# Uncharacterized protein (PARD3), Gallus gallus

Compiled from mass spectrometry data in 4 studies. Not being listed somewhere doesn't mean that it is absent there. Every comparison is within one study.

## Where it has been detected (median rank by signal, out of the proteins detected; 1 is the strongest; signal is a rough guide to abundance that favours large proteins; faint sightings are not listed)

* chondrogenic micromass culture  #3300 of 5900 (1 study)
* liver  #3600 of 5300 (1 study)
* bursa of Fabricius (Gallus gallus with Reticuloendotheliosis virus)  #3800 of 5600 (1 study)
* midbrain  #3900 of 5800 (1 study)

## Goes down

* day 15 vs day 1 of chondrogenic culture — chondrogenic micromass cultures from chicken embryonic limb bud chondroprogenitor cells — 1.7x (n=3)